Tim14 – Mitochondrial import inner membrane translocase subunit TIM14 in Drosophila melanogaster

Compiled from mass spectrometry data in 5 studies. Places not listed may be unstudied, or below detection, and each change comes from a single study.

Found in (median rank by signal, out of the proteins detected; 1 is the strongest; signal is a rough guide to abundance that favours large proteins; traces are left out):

- testis — #2100 of 5700 (1 study)
- head — #2200 of 5100 (2 studies, 1800 to 2500)
- S2R+ cells — #2000 of 4200 (1 study)

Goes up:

- Fl(2)d knockdown vs lacZ control knockdown [Drosophila S2R+ cells]: 1.8-fold (n=4)

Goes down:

- P. entomophila infection (16 h) vs uninfected [dissected guts of adult male Drosophila melanogaster]: 1.7-fold (n=5)
- P. entomophila infection (16 h) vs uninfected [dissected guts of adult female Drosophila melanogaster]: 1.6-fold (n=5)